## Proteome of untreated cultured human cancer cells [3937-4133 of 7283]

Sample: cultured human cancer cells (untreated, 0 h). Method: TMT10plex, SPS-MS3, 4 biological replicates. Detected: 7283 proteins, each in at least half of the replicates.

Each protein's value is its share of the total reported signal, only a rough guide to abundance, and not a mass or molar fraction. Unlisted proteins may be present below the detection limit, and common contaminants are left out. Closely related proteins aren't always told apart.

- MED19 (Mediator of RNA polymerase II transcription subunit 19) [A0JLT2]; 29 ppm
- RIMOC1 (RAB7A-interacting MON1-CCZ1 complex subunit 1) [A6NDU8]; 29 ppm
- MTX1 (Metaxin-1) [Q13505]; 29 ppm
- TAGLN2 (Transgelin-2) [P37802]; 29 ppm
- SCYL2 (SCY1-like protein 2) [Q6P3W7]; 29 ppm
- PDPR (Pyruvate dehydrogenase phosphatase regulatory subunit, mitochondrial) [Q8NCN5]; 29 ppm
- CLTB (Clathrin light chain B) [P09497]; 29 ppm
- COBLL1 (Cordon-bleu protein-like 1) [Q53SF7]; 29 ppm
- NECAP2 (Adaptin ear-binding coat-associated protein 2) [Q9NVZ3]; 29 ppm
- PDCL3 (Phosducin-like protein 3) [Q9H2J4]; 28 ppm
- KIF1B (Kinesin-like protein KIF1B) [O60333]; 28 ppm
- BRPF1 (Peregrin) [P55201]; 28 ppm
- DAXX (Death domain-associated protein 6) [Q9UER7]; 28 ppm
- TMED7 (Transmembrane emp24 domain-containing protein 7) [Q9Y3B3]; 28 ppm
- VARS2 (Valine--tRNA ligase, mitochondrial) [Q5ST30]; 28 ppm
- CHMP4A (Charged multivesicular body protein 4A) [E9PQI5]; 28 ppm
- SAP30BP (SAP30-binding protein) [Q9UHR5]; 28 ppm
- PCYOX1L (Prenylcysteine oxidase 1-like) [Q8NBM8]; 28 ppm
- ZNF672 (Zinc finger protein 672) [Q499Z4]; 28 ppm
- ANAPC5 (Anaphase-promoting complex subunit 5) [Q9UJX4]; 28 ppm
- ARHGEF10 (Rho guanine nucleotide exchange factor 10) [O15013]; 28 ppm
- PLEKHG2 (Pleckstrin homology domain-containing family G member 2) [Q9H7P9]; 28 ppm
- ECHDC1 (Ethylmalonyl-CoA decarboxylase) [Q9NTX5]; 28 ppm
- PRORP (Mitochondrial ribonuclease P catalytic subunit) [O15091]; 28 ppm
- COMMD9 (COMM domain-containing protein 9) [Q9P000]; 28 ppm
- TPP1 (Tripeptidyl-peptidase 1) [O14773]; 28 ppm
- LZIC (Protein LZIC) [Q8WZA0]; 28 ppm
- HSD17B8 ((3R)-3-hydroxyacyl-CoA dehydrogenase) [Q92506]; 28 ppm
- AGO3 (Protein argonaute-3) [Q9H9G7]; 28 ppm
- NRBP1 (Nuclear receptor-binding protein) [Q9UHY1]; 28 ppm
- GATC (Glutamyl-tRNA(Gln) amidotransferase subunit C, mitochondrial) [O43716]; 28 ppm
- ETHE1 (Persulfide dioxygenase ETHE1, mitochondrial) [O95571]; 28 ppm
- CPT1A (Carnitine O-palmitoyltransferase 1, liver isoform) [P50416]; 28 ppm
- GEMIN4 (Gem-associated protein 4) [P57678]; 28 ppm
- MCM10 (Protein MCM10 homolog) [Q7L590]; 28 ppm
- ZNF724 (Zinc finger protein 724) [A8MTY0]; 28 ppm
- PURB (Transcriptional regulator protein Pur-beta) [Q96QR8]; 28 ppm
- DMXL2 (DmX-like protein 2) [Q8TDJ6]; 28 ppm
- ZFP30 (Zinc finger protein 30 homolog) [Q9Y2G7]; 28 ppm
- TM9SF4 (Transmembrane 9 superfamily member 4) [Q92544]; 28 ppm
- SHROOM1 (Protein Shroom1) [Q2M3G4]; 28 ppm
- ANK2 (Ankyrin-2) [Q01484]; 28 ppm
- NOTCH3 (Neurogenic locus notch homolog protein 3) [Q9UM47]; 28 ppm
- MTIF3 (Translation initiation factor IF-3, mitochondrial) [Q9H2K0]; 28 ppm
- PECR (Peroxisomal trans-2-enoyl-CoA reductase) [Q9BY49]; 28 ppm
- OXSM (3-oxoacyl-[acyl-carrier-protein] synthase, mitochondrial) [Q9NWU1]; 28 ppm
- NDUFA8 (NADH dehydrogenase [ubiquinone] 1 alpha subcomplex subunit 8) [P51970]; 28 ppm
- UBL7 (Ubiquitin-like protein 7) [Q96S82]; 28 ppm
- PAXX (Protein PAXX) [Q9BUH6]; 28 ppm
- FANCD2 (Fanconi anemia group D2 protein) [Q9BXW9]; 28 ppm
- NOL12 (Nucleolar protein 12) [Q9UGY1]; 28 ppm
- GALNT4 (Polypeptide N-acetylgalactosaminyltransferase 4) [Q8N4A0]; 28 ppm
- PDRG1 (p53 and DNA damage-regulated protein 1) [Q9NUG6]; 28 ppm
- BNIP1 (Vesicle transport protein SEC20) [Q12981]; 28 ppm
- DCTN3 (Dynactin subunit 3) [O75935]; 28 ppm
- POLI (DNA polymerase iota) [Q9UNA4]; 28 ppm
- MAP3K2 (Mitogen-activated protein kinase kinase kinase 2) [Q9Y2U5]; 28 ppm
- MAK16 (Protein MAK16 homolog) [Q9BXY0]; 28 ppm
- DRAP1 (Dr1-associated corepressor) [Q14919]; 28 ppm
- RP9 (Retinitis pigmentosa 9 protein) [Q8TA86]; 28 ppm
- ZNF770 (Zinc finger protein 770) [Q6IQ21]; 28 ppm
- BAP1 (Ubiquitin carboxyl-terminal hydrolase BAP1) [Q92560]; 28 ppm
- MGRN1 (E3 ubiquitin-protein ligase MGRN1) [O60291]; 28 ppm
- BAZ2A (Bromodomain adjacent to zinc finger domain protein 2A) [Q9UIF9]; 28 ppm
- GRK6 (G protein-coupled receptor kinase 6) [P43250]; 28 ppm
- BOD1 (Biorientation of chromosomes in cell division protein 1) [Q96IK1]; 27 ppm
- AURKAIP1 (Small ribosomal subunit protein mS38) [Q9NWT8]; 27 ppm
- TEX264 (Testis-expressed protein 264) [Q9Y6I9]; 27 ppm
- SLC5A6 (Sodium-dependent multivitamin transporter) [Q9Y289]; 27 ppm
- EIF4EBP2 (Eukaryotic translation initiation factor 4E-binding protein 2) [Q13542]; 27 ppm
- INPP5F (Phosphatidylinositide phosphatase SAC2) [Q9Y2H2]; 27 ppm
- HEATR6 (HEAT repeat-containing protein 6) [Q6AI08]; 27 ppm
- PON2 (Serum paraoxonase/arylesterase 2) [Q15165]; 27 ppm
- GPATCH11 (G patch domain-containing protein 11) [Q8N954]; 27 ppm
- DLX1 (Homeobox protein DLX-1) [P56177]; 27 ppm
- NMNAT1 (Nicotinamide/nicotinic acid mononucleotide adenylyltransferase 1) [Q9HAN9]; 27 ppm
- TRIM32 (E3 ubiquitin-protein ligase TRIM32) [Q13049]; 27 ppm
- NUP42 (Nucleoporin NUP42) [O15504]; 27 ppm
- MCEE (Methylmalonyl-CoA epimerase, mitochondrial) [Q96PE7]; 27 ppm
- ACTR10 (Actin-related protein 10) [Q9NZ32]; 27 ppm
- CEP290 (Centrosomal protein of 290 kDa) [O15078]; 27 ppm
- RNASEH1 (Ribonuclease H1) [O60930]; 27 ppm
- SLC12A4 (Solute carrier family 12 member 4) [Q9UP95]; 27 ppm
- ZNF143 (Zinc finger protein 143) [P52747]; 27 ppm
- POM121C (Nuclear envelope pore membrane protein POM 121C) [A8CG34]; 27 ppm
- DAGLB (Diacylglycerol lipase-beta) [Q8NCG7]; 27 ppm
- CUSTOS (Protein CUSTOS) [Q96C57]; 27 ppm
- MCUR1 (Mitochondrial calcium uniporter regulator 1) [Q96AQ8]; 27 ppm
- AFG2B (ATPase family gene 2 protein homolog B) [Q9BVQ7]; 27 ppm
- SECISBP2 (Selenocysteine insertion sequence-binding protein 2) [Q96T21]; 27 ppm
- IQGAP2 (Ras GTPase-activating-like protein IQGAP2) [Q13576]; 27 ppm
- PPP1CB (Serine/threonine-protein phosphatase PP1-beta catalytic subunit) [P62140]; 27 ppm
- PRMT3 (Protein arginine N-methyltransferase 3) [O60678]; 27 ppm
- LGALS3BP (Galectin-3-binding protein) [Q08380]; 27 ppm
- ZNF574 (Zinc finger protein 574) [Q6ZN55]; 27 ppm
- SUFU (Suppressor of fused homolog) [Q9UMX1]; 27 ppm
- GOLM1 (Golgi membrane protein 1) [Q8NBJ4]; 27 ppm
- STAT6 (Signal transducer and activator of transcription 6) [P42226]; 27 ppm
- CNTLN (Centlein) [Q9NXG0]; 27 ppm
- NGLY1 (Peptide-N(4)-(N-acetyl-beta-glucosaminyl)asparagine amidase) [Q96IV0]; 27 ppm
- FYTTD1 (UAP56-interacting factor) [Q96QD9]; 27 ppm
- ZNF654 (Zinc finger protein 654) [Q8IZM8]; 27 ppm
- AGAP3 (Arf-GAP with GTPase, ANK repeat and PH domain-containing protein 3) [Q96P47]; 27 ppm
- INPP4B (Inositol polyphosphate 4-phosphatase type II) [O15327]; 27 ppm
- LGALSL (Galectin-related protein) [Q3ZCW2]; 27 ppm
- ANKRD11 (Ankyrin repeat domain-containing protein 11) [Q6UB99]; 27 ppm
- TRAPPC5 (Trafficking protein particle complex subunit 5) [Q8IUR0]; 27 ppm
- BRD3 (Bromodomain-containing protein 3) [Q15059]; 27 ppm
- DCAF1 (DDB1- and CUL4-associated factor 1) [Q9Y4B6]; 27 ppm
- ABCB7 (Iron-sulfur clusters transporter ABCB7, mitochondrial) [O75027]; 27 ppm
- GIGYF1 (GRB10-interacting GYF protein 1) [O75420]; 27 ppm
- SMAP (Small acidic protein) [O00193]; 27 ppm
- ARFIP1 (Arfaptin-1) [P53367]; 27 ppm
- MRPL41 (Large ribosomal subunit protein mL41) [Q8IXM3]; 27 ppm
- S100A1 (Protein S100-A1) [P23297]; 27 ppm
- DGKH (Diacylglycerol kinase eta) [Q86XP1]; 27 ppm
- IQCB1 (IQ calmodulin-binding motif-containing protein 1) [Q15051]; 27 ppm
- CHPF2 (Chondroitin sulfate glucuronyltransferase) [Q9P2E5]; 26 ppm
- PSMG2 (Proteasome assembly chaperone 2) [Q969U7]; 26 ppm
- AAGAB (Alpha- and gamma-adaptin-binding protein p34) [Q6PD74]; 26 ppm
- NFATC3 (Nuclear factor of activated T-cells, cytoplasmic 3) [Q12968]; 26 ppm
- POLE2 (DNA polymerase epsilon subunit 2) [P56282]; 26 ppm
- NCAPG2 (Condensin-2 complex subunit G2) [Q86XI2]; 26 ppm
- HABP4 (Intracellular hyaluronan-binding protein 4) [Q5JVS0]; 26 ppm
- MIS18BP1 (Mis18-binding protein 1) [Q6P0N0]; 26 ppm
- SLC26A6 (Solute carrier family 26 member 6) [Q9BXS9]; 26 ppm
- ACSS2 (Acetyl-coenzyme A synthetase, cytoplasmic) [Q9NR19]; 26 ppm
- IQSEC1 (IQ motif and SEC7 domain-containing protein 1) [Q6DN90]; 26 ppm
- DAPK3 (Death-associated protein kinase 3) [O43293]; 26 ppm
- MBD2 (Methyl-CpG-binding domain protein 2) [Q9UBB5]; 26 ppm
- RPAP2 (Putative RNA polymerase II subunit B1 CTD phosphatase RPAP2) [Q8IXW5]; 26 ppm
- CCNH (Cyclin-H) [P51946]; 26 ppm
- MEF2D (Myocyte-specific enhancer factor 2D) [Q14814]; 26 ppm
- WDR26 (WD repeat-containing protein 26) [Q9H7D7]; 26 ppm
- MRFAP1 (MORF4 family-associated protein 1) [Q9Y605]; 26 ppm
- HDAC9 (histone deacetylase) [B7Z3P7]; 26 ppm
- CSRP2 (Cysteine and glycine-rich protein 2) [Q16527]; 26 ppm
- AAMDC (Mth938 domain-containing protein) [Q9H7C9]; 26 ppm
- EPB41L3 (Band 4.1-like protein 3) [Q9Y2J2]; 26 ppm
- YEATS4 (YEATS domain-containing protein 4) [O95619]; 26 ppm
- SPINDOC (Spindlin interactor and repressor of chromatin-binding protein) [Q9BUA3]; 26 ppm
- HACD3 (Very-long-chain (3R)-3-hydroxyacyl-CoA dehydratase 3) [Q9P035]; 26 ppm
- UBE2G1 (Ubiquitin-conjugating enzyme E2 G1) [P62253]; 26 ppm
- KIAA1191 (Putative monooxygenase p33MONOX) [Q96A73]; 26 ppm
- CREG1 (Protein CREG1) [O75629]; 26 ppm
- PHYHD1 (Phytanoyl-CoA dioxygenase domain-containing protein 1) [Q5SRE7]; 26 ppm
- FASTKD5 (FAST kinase domain-containing protein 5, mitochondrial) [Q7L8L6]; 26 ppm
- PARD6B (Partitioning defective 6 homolog beta) [Q9BYG5]; 26 ppm
- TPGS1 (Tubulin polyglutamylase complex subunit 1) [Q6ZTW0]; 26 ppm
- COA4 (Cytochrome c oxidase assembly factor 4 homolog, mitochondrial) [Q9NYJ1]; 26 ppm
- STX5 (Syntaxin-5) [Q13190]; 26 ppm
- GGA1 (ADP-ribosylation factor-binding protein GGA1) [Q9UJY5]; 26 ppm
- REEP4 (Receptor expression-enhancing protein 4) [Q9H6H4]; 26 ppm
- TAF5L (TAF5-like RNA polymerase II p300/CBP-associated factor-associated factor 65 kDa subunit 5L) [O75529]; 26 ppm
- DAB2IP (Disabled homolog 2-interacting protein) [Q5VWQ8]; 26 ppm
- CAMK1D (Calcium/calmodulin-dependent protein kinase type 1D) [Q8IU85]; 26 ppm
- CAVIN1 (Caveolae-associated protein 1) [Q6NZI2]; 26 ppm
- CAND2 (Cullin-associated NEDD8-dissociated protein 2) [O75155]; 26 ppm
- ANAPC2 (Anaphase-promoting complex subunit 2) [Q9UJX6]; 26 ppm
- COL6A1 (Collagen alpha-1(VI) chain) [P12109]; 26 ppm
- VPS13A (Intermembrane lipid transfer protein VPS13A) [Q96RL7]; 26 ppm
- ABCF3 (ATP-binding cassette sub-family F member 3) [Q9NUQ8]; 26 ppm
- DIP2B (Disco-interacting protein 2 homolog B) [Q9P265]; 26 ppm
- CHCHD4 (Mitochondrial intermembrane space import and assembly protein 40) [Q8N4Q1]; 26 ppm
- RARS2 (Probable arginine--tRNA ligase, mitochondrial) [Q5T160]; 26 ppm
- THG1L (Probable tRNA(His) guanylyltransferase) [Q9NWX6]; 26 ppm
- ENOSF1 (Mitochondrial enolase superfamily member 1) [Q7L5Y1]; 26 ppm
- SLC1A5 (Neutral amino acid transporter B(0)) [Q15758]; 26 ppm
- EPHX1 (Epoxide hydrolase 1) [P07099]; 26 ppm
- DENND6A (Protein DENND6A) [Q8IWF6]; 26 ppm
- MYO1B (Unconventional myosin-Ib) [O43795]; 26 ppm
- MYL1 (Myosin light chain 1/3, skeletal muscle isoform) [P05976]; 26 ppm
- SERPINF1 (Pigment epithelium-derived factor) [P36955]; 25 ppm
- THAP4 (Peroxynitrite isomerase THAP4) [Q8WY91]; 25 ppm
- TTC33 (Tetratricopeptide repeat protein 33) [Q6PID6]; 25 ppm
- RDH10 (Retinol dehydrogenase 10) [Q8IZV5]; 25 ppm
- ELP4 (Elongator complex protein 4) [Q96EB1]; 25 ppm
- GET3 (ATPase GET3) [O43681]; 25 ppm
- WNK3 (Serine/threonine-protein kinase WNK3) [Q9BYP7]; 25 ppm
- ISOC2 (Isochorismatase domain-containing protein 2) [Q96AB3]; 25 ppm
- TAF8 (Transcription initiation factor TFIID subunit 8) [Q7Z7C8]; 25 ppm
- TRAPPC4 (Trafficking protein particle complex subunit 4) [Q9Y296]; 25 ppm
- POP4 (Ribonuclease P protein subunit p29) [O95707]; 25 ppm
- LENG1 (Leukocyte receptor cluster member 1) [Q96BZ8]; 25 ppm
- MARK3 (MAP/microtubule affinity-regulating kinase 3) [P27448]; 25 ppm
- DDA1 (DET1- and DDB1-associated protein 1) [Q9BW61]; 25 ppm
- MTCH1 (Mitochondrial carrier homolog 1) [Q9NZJ7]; 25 ppm
- ABRAXAS2 (BRISC complex subunit Abraxas 2) [Q15018]; 25 ppm
- EXOC2 (Exocyst complex component 2) [Q96KP1]; 25 ppm
- WDR37 (WD repeat-containing protein 37) [Q9Y2I8]; 25 ppm
- DHX40 (Probable ATP-dependent RNA helicase DHX40) [Q8IX18]; 25 ppm
- TBCEL (Tubulin-specific chaperone cofactor E-like protein) [Q5QJ74]; 25 ppm
- PPP2R2D (Serine/threonine-protein phosphatase 2A 55 kDa regulatory subunit B delta isoform) [Q66LE6]; 25 ppm
- NR2F1 (COUP transcription factor 1) [P10589]; 25 ppm
- ZNF771 (Zinc finger protein 771) [Q7L3S4]; 25 ppm
- UBXN2A (UBX domain-containing protein 2A) [P68543]; 25 ppm
- RPTOR (Regulatory-associated protein of mTOR) [Q8N122]; 25 ppm